# alh-8, Probable methylmalonate-semialdehyde/malonate-semialdehyde dehydrogenase [acylating], mitochondrial in Caenorhabditis elegans

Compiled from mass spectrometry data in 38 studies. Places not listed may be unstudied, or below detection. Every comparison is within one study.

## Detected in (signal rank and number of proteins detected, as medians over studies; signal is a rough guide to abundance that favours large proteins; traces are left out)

- intestine — #43 of 2100 (1 study)
- whole body — #64 of 4700 (11 studies, middle half 56 to 86)
- whole organism — #67 of 3800 (7 studies, 22 to 310)
- young adult — #82 of 3000 (4 studies, 57 to 120)
- whole animal — #100 of 4300 (5 studies, 51 to 200)
- gravid adult — #92 of 3400 (1 study)
- L4 larva — #110 of 3800 (2 studies, 74 to 150)
- whole body (Caenorhabditis elegans with Salmonella enterica) — #37 of 320 (1 study)
- larva — #160 of 3300 (1 study)
- dauer larva — #160 of 3100 (1 study)
- adult worm — #140 of 2100 (1 study)
- whole worm — #150 of 1400 (1 study)
- gonad — #220 of 2500 (1 study)
- embryo — #550 of 1900 (1 study)
- germline — #360 of 720 (1 study)

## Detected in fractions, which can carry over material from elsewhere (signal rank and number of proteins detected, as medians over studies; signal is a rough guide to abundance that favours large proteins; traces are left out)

- whole animal, insoluble fraction — #60 of 3900 (1 study)
- whole-animal lysate, soluble fraction — #67 of 4000 (1 study)
- whole-animal lysate, insoluble fraction — #70 of 2700 (1 study)
- whole animal, polysomes — #170 of 2900 (1 study)
- L4 larva, mitochondria — #270 of 5900 (1 study)
- larva, soluble fraction — #150 of 790 (1 study)

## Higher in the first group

- single whole aged Caenorhabditis elegans worms | mobility class C vs mobility class B | 1.7-fold (n=10)
- insoluble fraction of lysate from non-synchronized hsp-17 deletion Caenorhabditis elegans heated at 37 °C | added Sip1 vs no added chaperone | 1.6-fold (n=4)

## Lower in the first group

- single whole adult Caenorhabditis elegans worms | adult day 10 vs adult day 1 | 1.9-fold (n=10)
- single whole adult Caenorhabditis elegans worms | adult day 10 vs adult day 5 | 2-fold (n=10)
- insoluble protein aggregates from Caenorhabditis elegans | day 6 vs day 0, wild type | 2.2-fold (n=3)
- whole adult C. elegans worms | day 15 vs day 1 of adulthood, wild type | 2.4-fold (n=4)
- whole 4-day-old adult Caenorhabditis elegans EG1285 unc-47p::GFP GABAergic reporter worms | 200 µg/mL silica nanoparticles vs water mock control | 1.8-fold (n=6)
- whole wild-type Caenorhabditis elegans worms grown on E. coli | metformin (100 mM) vs untreated, in wild-type worms | 1.7-fold (n=3)

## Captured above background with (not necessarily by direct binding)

- biotinylated DNA pull-downs from nuclear-enriched extracts of gravid adult Caenorhabditis elegans | telomeric DNA (TTAGGC)n pull-down vs control DNA (AGGTCA)n pull-down | 5.4-fold (n=8, technical repeats)

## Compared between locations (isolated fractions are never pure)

- Caenorhabditis elegans | gonad vs intestine, single-worm tissue | 7.5-fold lower (n=6)
- Caenorhabditis elegans | gonad vs intestine, tissue pooled from five worms | 13-fold lower (n=4)
- Caenorhabditis elegans | gonad vs intestine | 19-fold lower (n=3)